Fjoh_0492, Outer membrane transport energization protein ExbD in Flavobacterium johnsoniae

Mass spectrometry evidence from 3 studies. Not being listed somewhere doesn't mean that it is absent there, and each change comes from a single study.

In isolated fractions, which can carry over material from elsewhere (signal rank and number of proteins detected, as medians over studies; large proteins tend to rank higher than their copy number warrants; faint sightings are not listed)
- cultured cells, membranes — no. 45 of 1700 (2 studies, 14 to 76)
- cultured cells, outer membrane — no. 190 of 1800 (1 study)
- cultured cells, culture medium — no. 340 of 1200 (1 study)
- cultured cells, soluble fraction — no. 520 of 2400 (1 study)